**Escherichia coli tdcG, L-serine dehydratase TdcG**

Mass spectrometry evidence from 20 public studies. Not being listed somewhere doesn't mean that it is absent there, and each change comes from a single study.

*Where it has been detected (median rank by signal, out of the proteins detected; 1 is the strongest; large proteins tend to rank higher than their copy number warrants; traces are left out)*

- cultured cells; no. 670 of 2100 (16 studies, middle half 570 to 1100)
- adhered cells; no. 650 of 950 (1 study)

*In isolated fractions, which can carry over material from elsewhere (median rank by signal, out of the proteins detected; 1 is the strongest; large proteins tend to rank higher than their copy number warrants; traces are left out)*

- cultured cells, protein aggregates; no. 670 of 2400 (1 study)

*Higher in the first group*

- Escherichia coli clinical strain B36 cells | human serum vs RPMI medium, 2 h | 3.6x (n=6)
- Escherichia coli clinical strain MS14384 cells | human serum vs RPMI medium, 2 h | 3.7x (n=6)
- Escherichia coli clinical strain MS14387 cells | human serum vs RPMI medium, 2 h | 5.7x (n=6)

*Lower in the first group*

- Escherichia coli K-12 cells growing in LB | 90 min outgrowth vs stationary phase (0 min) | quantified only in 0 min (n=2)
- Escherichia coli ATCC 25922 cultures in LB medium | recA deletion vs wild type, both treated with ciprofloxacin | 2.2x (n=6)
- Escherichia coli BW25113 cells grown anaerobically in LB with nitrate | tusA deletion vs wild type | 13x (n=3)
- Escherichia coli BW25113 cells grown anaerobically in LB with nitrate | mnmA deletion vs wild type | quantified only in wild type (n=3)

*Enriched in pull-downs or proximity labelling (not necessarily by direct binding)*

- probe-labelled Escherichia coli K-12 cells, avidin pull-down | probe A-PM-P2 50 µM vs DMSO | 3.4x (n=4)